== CTHT_0014680 – ER membrane protein complex subunit 1, Chaetomium thermophilum ==

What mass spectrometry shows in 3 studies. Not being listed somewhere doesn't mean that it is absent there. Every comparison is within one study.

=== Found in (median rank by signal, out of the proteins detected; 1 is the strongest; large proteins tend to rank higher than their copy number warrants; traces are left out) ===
• mycelium; rank 470 of 3700 (1 study)
• cultured cells; rank 3200 of 5000 (1 study)

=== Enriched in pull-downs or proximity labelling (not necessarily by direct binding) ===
• SND3-TwinStrep/CCDC47-FLAG pull-down vs wild-type control pull-down [anti-FLAG pull-downs from Chaetomium thermophilum membranes]: 2.8x (n=4)